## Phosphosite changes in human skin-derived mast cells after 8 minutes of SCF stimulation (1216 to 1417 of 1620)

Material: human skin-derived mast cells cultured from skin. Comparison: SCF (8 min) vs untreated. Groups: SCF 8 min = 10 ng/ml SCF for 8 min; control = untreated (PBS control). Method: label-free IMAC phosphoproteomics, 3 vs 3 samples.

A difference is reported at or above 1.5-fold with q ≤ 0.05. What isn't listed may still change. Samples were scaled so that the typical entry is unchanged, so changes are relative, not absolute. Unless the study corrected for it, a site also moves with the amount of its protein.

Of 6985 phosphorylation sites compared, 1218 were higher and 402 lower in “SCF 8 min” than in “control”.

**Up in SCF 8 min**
gene_name,residue,accession,protein,factor,same_direction_in
NCOR2,T946,Q9Y618,Nuclear receptor corepressor 2,2.8×,3/3
ZMYND8,S547,Q9ULU4,Protein kinase C-binding protein 1,2.8×,3/3
ZNRF2,S19,Q8NHG8,E3 ubiquitin-protein ligase ZNRF2,2.8×,3/3
FOXO3,S12,O43524,Forkhead box protein O3,2.8×,3/3
RIPK1,S320,Q13546,Receptor-interacting serine/threonine-protein kinase 1,2.8×,2/2
ARHGAP25,S362,P42331,Rho GTPase-activating protein 25,2.8×,3/3
DKFZp586F0420,S70,Q9UG54,Mitogen-activated protein kinase kinase kinase 7,2.8×,3/3
TCOF1,S967,Q13428,Treacle protein,2.8×,3/3
YWHAZ,S207,P63104,14-3-3 protein zeta/delta,2.8×,2/2
NFATC2,S363,Q13469,"Nuclear factor of activated T-cells, cytoplasmic 2",2.8×,3/3
CCNY,S25,Q8ND76,Cyclin-Y,2.8×,3/3
CARMIL1,S1261,Q5VZK9,F-actin-uncapping protein LRRC16A,2.8×,3/3
PALM2AKAP2,S951,Q9Y2D5,PALM2-AKAP2 fusion protein,2.7×,3/3
EXOSC2,S124,Q13868,Exosome complex component RRP4,2.7×,3/3
FOSL2,S83,P15408,Fos-related antigen 2,2.7×,2/2
BCL7C,S156,Q8WUZ0,B-cell CLL/lymphoma 7 protein family member C,2.7×,3/3
PI4K2A,S5,Q9BTU6,Phosphatidylinositol 4-kinase type 2-alpha,2.7×,3/3
SIGLEC9,Y456,Q9Y336,Sialic acid-binding Ig-like lectin 9,2.7×,3/3
PAXX,S148,Q9BUH6,Protein PAXX,2.7×,3/3
PANK2,S169,Q9BZ23,"Pantothenate kinase 2, mitochondrial",2.7×,3/3
ANAPC1,S688,Q9H1A4,Anaphase-promoting complex subunit 1,2.7×,3/3
RANBP3,S126,Q9H6Z4,Ran-binding protein 3,2.7×,3/3
GIGYF1,S638,O75420,GRB10-interacting GYF protein 1,2.7×,3/3
CARHSP1,S52,Q9Y2V2,Calcium-regulated heat-stable protein 1,2.7×,2/2
SPAG9,S203,O60271,C-Jun-amino-terminal kinase-interacting protein 4,2.7×,3/3
ZC3H14,S343,Q6PJT7,Zinc finger CCCH domain-containing protein 14,2.7×,3/3
PAK2,S152,Q13177,Serine/threonine-protein kinase PAK 2,2.7×,3/3
CLEC16A,S980,Q2KHT3,Protein CLEC16A,2.7×,3/3
MTDH,T143,Q86UE4,Protein LYRIC,2.7×,3/3
LAX1,Y294,Q8IWV1,Lymphocyte transmembrane adapter 1,2.7×,2/2
PHACTR2,S560,O75167,Phosphatase and actin regulator,2.7×,3/3
WNK1,S167,Q9H4A3,Serine/threonine-protein kinase WNK1,2.7×,3/3
VIM,S39,P08670,Vimentin,2.7×,3/3
KMT2A,S3036,Q03164,Histone-lysine N-methyltransferase 2A,2.7×,3/3
PHF3,S1133,Q92576,PHD finger protein 3,2.6×,3/3
LIMD1,S316,Q9UGP4,LIM domain-containing protein 1,2.6×,3/3
CHAMP1,S386,Q96JM3,Chromosome alignment-maintaining phosphoprotein 1,2.6×,3/3
TINF2,S295,Q9BSI4,TERF1-interacting nuclear factor 2,2.6×,2/2
HSPB1,S65,P04792,Heat shock protein beta-1,2.6×,3/3
RICTOR,S1284,Q6R327,Rapamycin-insensitive companion of mTOR,2.6×,3/3
CEP43,S156,O95684,Centrosomal protein 43,2.6×,2/2
C16orf54,T71,Q6UWD8,Transmembrane protein C16orf54,2.6×,3/3
KAT7,S50,O95251,Histone acetyltransferase KAT7,2.6×,3/3
RAB44,T434,Q7Z6P3,Ras-related protein Rab-44,2.6×,3/3
PLCL2,S17,Q9UPR0,Inactive phospholipase C-like protein 2,2.6×,3/3
MAPK14,Y182,Q16539,Mitogen-activated protein kinase 14,2.6×,3/3
MKI67,S2223,P46013,Proliferation marker protein Ki-67,2.6×,3/3
TAF12,T43,Q16514,Transcription initiation factor TFIID subunit 12,2.6×,3/3
HTT,S1199,P42858,Huntingtin,2.6×,2/2
MCRS1,S108,Q96EZ8,Microspherule protein 1,2.6×,3/3
HOMER3,S159,Q9NSC5,Homer protein homolog 3,2.6×,3/3
ANAPC1,T530,Q9H1A4,Anaphase-promoting complex subunit 1,2.6×,3/3
BET1,S50,O15155,BET1 homolog,2.6×,3/3
TBC1D9B,T1239,Q66K14,TBC1 domain family member 9B,2.6×,2/2
NUFIP2,S629,Q7Z417,FMR1-interacting protein NUFIP2,2.6×,3/3
ANKLE2,S268,Q86XL3,Ankyrin repeat and LEM domain-containing protein 2,2.6×,3/3
MINDY1,S441,Q8N5J2,Ubiquitin carboxyl-terminal hydrolase MINDY-1,2.6×,3/3
DENND4C,S1325,Q5VZ89,DENN domain-containing protein 4C,2.5×,3/3
DOCK11,S31,Q5JSL3,Dedicator of cytokinesis protein 11,2.5×,3/3
WDR44,S262,Q5JSH3,WD repeat-containing protein 44,2.5×,3/3
SRSF5,S229,Q13243,Serine/arginine-rich splicing factor 5,2.5×,3/3
NCOR1,S918,O75376,Nuclear receptor corepressor 1,2.5×,2/2
ATF2,T71,P15336,Cyclic AMP-dependent transcription factor ATF-2,2.5×,3/3
CIC,S2203,Q96RK0,Protein capicua homolog,2.5×,3/3
CASS4,S249,Q9NQ75,Cas scaffolding protein family member 4,2.5×,3/3
SRSF11,S207,Q05519,Serine/arginine-rich splicing factor 11,2.5×,3/3
AHCTF1,S1925,Q8WYP5,Protein ELYS,2.5×,3/3
PRR14,S333,Q9BWN1,Proline-rich protein 14,2.5×,3/3
RASAL3,S72,Q86YV0,RAS protein activator like-3,2.5×,3/3
SCRIB,S772,A0A0G2JMS7,Protein scribble homolog,2.5×,3/3
MAP1A,S2022,P78559,Microtubule-associated protein 1A,2.5×,3/3
NUP98,S612,P52948,Nuclear pore complex protein Nup98-Nup96,2.5×,3/3
RAVER1,S524,Q8IY67,Ribonucleoprotein PTB-binding 1,2.5×,2/2
SYK,S297,P43405,Tyrosine-protein kinase SYK,2.5×,3/3
RPP30,S251,P78346,Ribonuclease P protein subunit p30,2.5×,3/3
SGCB,S13,Q16585,Beta-sarcoglycan,2.5×,2/2
ARL6IP6,S80,Q8N6S5,ADP-ribosylation factor-like protein 6-interacting protein 6,2.5×,3/3
REM1,S24,O75628,GTP-binding protein REM 1,2.5×,3/3
ZC3H18,S6,Q86VM9,Zinc finger CCCH domain-containing protein 18,2.5×,3/3
GAB3,S344,Q8WWW8,GRB2-associated-binding protein 3,2.4×,3/3
SF1,S80,Q15637,Splicing factor 1,2.4×,3/3
SENP1,S157,Q9P0U3,Sentrin-specific protease 1,2.4×,3/3
SLC39A11,S140,Q8N1S5,Zinc transporter ZIP11,2.4×,3/3
DOCK10,S1232,Q96BY6,Dedicator of cytokinesis protein 10,2.4×,3/3
NCOR2,S1778,Q9Y618,Nuclear receptor corepressor 2,2.4×,3/3
ARID1A,S382,O14497,AT-rich interactive domain-containing protein 1A,2.4×,3/3
EPS15L1,S229,Q9UBC2,Epidermal growth factor receptor substrate 15-like 1,2.4×,3/3
BAD,S134,Q92934,Bcl2-associated agonist of cell death,2.4×,3/3
CAMKK2,S100,Q96RR4,Calcium/calmodulin-dependent protein kinase kinase 2,2.4×,2/2
AKNA,S534,Q7Z591,Microtubule organization protein AKNA,2.4×,3/3
TRAFD1,S409,O14545,TRAF-type zinc finger domain-containing protein 1,2.4×,3/3
HDAC5,S661,Q9UQL6,Histone deacetylase 5,2.4×,3/3
ZNF521,S608,Q96K83,Zinc finger protein 521,2.4×,3/3
PAK1,S220,Q13153,Serine/threonine-protein kinase PAK 1,2.4×,3/3
OTUD4,S1006,Q01804,OTU domain-containing protein 4,2.4×,3/3
MAVS,S222,Q7Z434,Mitochondrial antiviral-signaling protein,2.4×,3/3
TRIM28,T541,Q13263,Transcription intermediary factor 1-beta,2.4×,3/3
CCDC6,S244,Q16204,Coiled-coil domain-containing protein 6,2.4×,3/3
RTN4,S107,Q9NQC3,Reticulon-4,2.4×,3/3
GAB2,T391,Q9UQC2,GRB2-associated-binding protein 2,2.4×,3/3
NUMA1,S1969,Q14980,Nuclear mitotic apparatus protein 1,2.4×,3/3
AGO4/AGO1,T536,Q9HCK5,Protein argonaute-4,2.4×,2/2
EPS15,S814,P42566,Epidermal growth factor receptor substrate 15,2.4×,3/3
DOCK8,S2096,Q8NF50,Dedicator of cytokinesis protein 8,2.4×,3/3
RNF25,S450,Q96BH1,E3 ubiquitin-protein ligase RNF25,2.4×,3/3
OGFR,S577,Q9NZT2,Opioid growth factor receptor,2.4×,3/3
PCIF1,S116,Q9H4Z3,mRNA (2'-O-methyladenosine-N(6)-)-methyltransferase,2.4×,3/3
SYMPK,S1175,Q92797,Symplekin,2.4×,3/3
ZC3HC1,S394,Q86WB0,Nuclear-interacting partner of ALK,2.4×,3/3
NUP188,S1709,Q5SRE5,Nucleoporin NUP188,2.4×,3/3
ZNF747,S141,Q9BV97,Zinc finger protein 747,2.4×,3/3
MARCKS,S101,P29966,Myristoylated alanine-rich C-kinase substrate,2.3×,3/3
SEC16A,S2083,O15027,Protein transport protein Sec16A,2.3×,3/3
JPT1,S87,Q9UK76,Jupiter microtubule associated homolog 1,2.3×,3/3
ARHGEF11,T1462,O15085,Rho guanine nucleotide exchange factor 11,2.3×,3/3
KIT,Y721,P10721,Mast/stem cell growth factor receptor Kit,2.3×,3/3
RING1,S248,Q06587,E3 ubiquitin-protein ligase RING1,2.3×,2/2
SCRIB,S754,A0A0G2JMS7,Protein scribble homolog,2.3×,2/2
AHNAK,S5830,Q09666,Neuroblast differentiation-associated protein AHNAK,2.3×,3/3
MAP2K2,T394,P36507,Dual specificity mitogen-activated protein kinase kinase 2,2.3×,2/2
NUP98,S1028,P52948,Nuclear pore complex protein Nup98-Nup96,2.3×,3/3
MTOR,S2481,P42345,Serine/threonine-protein kinase mTOR,2.3×,2/2
ACIN1,S990,Q9UKV3,Apoptotic chromatin condensation inducer in the nucleus,2.3×,3/3
GPR65,S324,Q8IYL9,G-protein coupled receptor 65,2.3×,3/3
EFHD2,S74,Q96C19,EF-hand domain-containing protein D2,2.3×,3/3
Septin-11,S17,D6RGI3,Septin-11,2.3×,3/3
SUPT20H,S524,Q8NEM7,Transcription factor SPT20 homolog,2.3×,3/3
STMN1,S38,P16949,Stathmin,2.3×,3/3
NUMA1,S1757,Q14980,Nuclear mitotic apparatus protein 1,2.3×,3/3
DBR1,S514,Q9UK59,Lariat debranching enzyme,2.3×,3/3
RCSD1,S216,Q6JBY9,CapZ-interacting protein,2.3×,3/3
PLEKHA5,S471,Q9HAU0,Pleckstrin homology domain-containing family A member 5,2.3×,3/3
RPS6KA3,S369,P51812,Ribosomal protein S6 kinase alpha-3,2.3×,3/3
MAP1A,S2449,P78559,Microtubule-associated protein 1A,2.3×,3/3
HSF1,S291,Q00613,Heat shock factor protein 1,2.3×,2/2
OFD1,S774,O75665,Oral-facial-digital syndrome 1 protein,2.3×,3/3
GPATCH8,S1009,Q9UKJ3,G patch domain-containing protein 8,2.3×,3/3
CHAMP1,S308,Q96JM3,Chromosome alignment-maintaining phosphoprotein 1,2.3×,3/3
PLEKHF2,S16,Q9H8W4,Pleckstrin homology domain-containing family F member 2,2.3×,3/3
ZC3HAV1,S284,Q7Z2W4,Zinc finger CCCH-type antiviral protein 1,2.3×,3/3
PI4K2A,S462,Q9BTU6,Phosphatidylinositol 4-kinase type 2-alpha,2.3×,3/3
KANK2,S19,Q63ZY3,KN motif and ankyrin repeat domain-containing protein 2,2.3×,2/2
ARHGAP6,T821,O43182,Rho GTPase-activating protein 6,2.3×,3/3
FCER1G,S69,P30273,High affinity immunoglobulin epsilon receptor subunit gamma,2.2×,3/3
TDRD7,S319,Q8NHU6,Tudor domain-containing protein 7,2.2×,3/3
GAB2,S210,Q9UQC2,GRB2-associated-binding protein 2,2.2×,3/3
LMO7,S116,Q8WWI1,LIM domain only protein 7,2.2×,3/3
DDX3Y,S592,O15523,ATP-dependent RNA helicase DDX3Y,2.2×,3/3
SETD1B,S1240,A0A0A0MQV9,Histone-lysine N-methyltransferase,2.2×,3/3
ATP11B,S1154,Q9Y2G3,Phospholipid-transporting ATPase IF,2.2×,3/3
ARHGAP6,S820,O43182,Rho GTPase-activating protein 6,2.2×,3/3
CCM2,S287,Q9BSQ5,Cerebral cavernous malformations 2 protein,2.2×,3/3
RASAL3,S51,Q86YV0,RAS protein activator like-3,2.2×,3/3
AHNAK,T4100,Q09666,Neuroblast differentiation-associated protein AHNAK,2.2×,3/3
CCM2,S393,Q9BSQ5,Cerebral cavernous malformations 2 protein,2.2×,3/3
TCF20,S1322,Q9UGU0,Transcription factor 20,2.2×,3/3
P2RX1,S388,P51575,P2X purinoceptor 1,2.2×,3/3
SEC22B,S137,O75396,Vesicle-trafficking protein SEC22b,2.2×,3/3
SIGLEC6,Y446,O43699,Sialic acid-binding Ig-like lectin 6,2.2×,3/3
MSL2,S447,Q9HCI7,E3 ubiquitin-protein ligase MSL2,2.2×,3/3
ZC3H11B/ZC3H11A,S759,A0A1B0GTU1,Zinc finger CCCH domain-containing protein 11B,2.2×,3/3
LAT2,Y136,Q9GZY6,Linker for activation of T-cells family member 2,2.2×,3/3
NFKB1,S907,P19838,Nuclear factor NF-kappa-B p105 subunit,2.2×,3/3
AHNAK2,S260,Q8IVF2,Protein AHNAK2,2.2×,3/3
CCDC6,S367,Q16204,Coiled-coil domain-containing protein 6,2.2×,3/3
YAF2,S57,Q8IY57,YY1-associated factor 2,2.2×,3/3
MAP4K1,S421,Q92918,Mitogen-activated protein kinase kinase kinase kinase 1,2.2×,3/3
DHCR7,S14,Q9UBM7,7-dehydrocholesterol reductase,2.2×,3/3
SYMPK,T1257,Q92797,Symplekin,2.2×,3/3
VAMP8,S18,Q9BV40,Vesicle-associated membrane protein 8,2.2×,3/3
IRS2,S391,Q9Y4H2,Insulin receptor substrate 2,2.2×,3/3
SHARPIN,S165,Q9H0F6,Sharpin,2.2×,3/3
BLTP1,T3996,Q2LD37,Bridge-like lipid transfer protein family member 1,2.2×,3/3
GIT2,S614,Q14161,ARF GTPase-activating protein GIT2,2.2×,3/3
ARPC1B,S311,O15143,Actin-related protein 2/3 complex subunit 1B,2.2×,3/3
RAP1GAP2,S9,Q684P5,Rap1 GTPase-activating protein 2,2.2×,3/3
RFC1,S156,P35251,Replication factor C subunit 1,2.2×,3/3
RAB37,S19,Q96AX2,Ras-related protein Rab-37,2.2×,3/3
FCHO1,S585,O14526,F-BAR domain only protein 1,2.2×,3/3
GRAP2,S164,O75791,GRB2-related adapter protein 2,2.2×,3/3
GIGYF2,T382,Q6Y7W6,PERQ amino acid-rich with GYF domain-containing protein 2,2.1×,3/3
EVI2B,S268,P34910,Protein EVI2B,2.1×,3/3
HSPB1,S82,P04792,Heat shock protein beta-1,2.1×,3/3
MYO9B,T1346,Q13459,Unconventional myosin-IXb,2.1×,3/3
ATF2,T69,P15336,Cyclic AMP-dependent transcription factor ATF-2,2.1×,3/3
AKAP12,S612,Q02952,A-kinase anchor protein 12,2.1×,3/3
ZNF777,S47,Q9ULD5,Zinc finger protein 777,2.1×,2/2
RB1,T373,P06400,Retinoblastoma-associated protein,2.1×,3/3
ARHGEF6,S684,Q15052,Rho guanine nucleotide exchange factor 6,2.1×,3/3
OSBPL8,S65,Q9BZF1,Oxysterol-binding protein-related protein 8,2.1×,2/2
BOD1L1,S1077,Q8NFC6,Biorientation of chromosomes in cell division protein 1-like 1,2.1×,2/2
AHNAK,S5589,Q09666,Neuroblast differentiation-associated protein AHNAK,2.1×,3/3
TMBIM1,S83,Q969X1,Protein lifeguard 3,2.1×,3/3
ACTB/ACTG1/ACTC1/…,S33,P60709,"Actin, cytoplasmic 1",2.1×,3/3
SPN,S291,P16150,Leukosialin,2.1×,3/3
COPB2,S859,P35606,Coatomer subunit beta',2.1×,3/3
STK10,S20,O94804,Serine/threonine-protein kinase 10,2.1×,3/3
CCDC88B,S436,A6NC98,Coiled-coil domain-containing protein 88B,2.1×,3/3
PNN,S690,Q9H307,Pinin,2.1×,3/3
SRRM2,S456,Q9UQ35,Serine/arginine repetitive matrix protein 2,2.1×,3/3
CHMP7,S417,Q8WUX9,Charged multivesicular body protein 7,2.1×,3/3
SEC61B,S49,P60468,Protein transport protein Sec61 subunit beta,2.1×,3/3